CYSD1 (Bifunctional L-3-cyanoalanine synthase/cysteine synthase D1), Arabidopsis thaliana [Q9S6Z7]

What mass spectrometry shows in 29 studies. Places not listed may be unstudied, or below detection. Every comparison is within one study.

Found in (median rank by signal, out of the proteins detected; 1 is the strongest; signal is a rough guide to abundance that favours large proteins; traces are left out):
- rosette	no. 1200 of 4600 (2 studies, 440 to 2000)
- shoot	no. 1900 of 6000 (3 studies, 1700 to 2200)
- seed	no. 2300 of 7800 (1 study)
- leaf	no. 1600 of 3000 (5 studies, 1400 to 2100)
- whole plant	no. 2000 of 4600 (5 studies, 1700 to 4500)
- seedling	no. 2100 of 4300 (11 studies, middle half 1500 to 2400)
- leaf epidermis	no. 2100 of 3700 (1 study)
- root	no. 3600 of 7100 (4 studies, 2100 to 5200)

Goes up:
- seeds of Arabidopsis thaliana accession Cvi-0 | imbibed (48 h) vs after-ripened seeds, monosomal fraction | 3.3× (n=3)
- Arabidopsis thaliana plants | carbon starvation vs control with carbon, in atg8 nine-gene mutant | 1.5× (n=4)